== rps001 (Small ribosomal subunit protein uS2A) in Schizosaccharomyces pombe ==

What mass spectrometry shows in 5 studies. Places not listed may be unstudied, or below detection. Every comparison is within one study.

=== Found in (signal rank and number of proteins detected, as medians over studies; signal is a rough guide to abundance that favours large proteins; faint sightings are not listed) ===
cultured cells	#190 of 1800 (4 studies, 85 to 270)

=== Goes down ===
phosphate-free medium for 4 h vs before starvation [Schizosaccharomyces pombe whole-cell lysates]: 1.4x
phosphate-free medium for 8 h vs before starvation [Schizosaccharomyces pombe whole-cell lysates]: 2.5x
phosphate-free medium for 12 h vs before starvation [Schizosaccharomyces pombe whole-cell lysates]: 3.3x
phosphate-free medium for 24 h vs before starvation [Schizosaccharomyces pombe whole-cell lysates]: 5.5x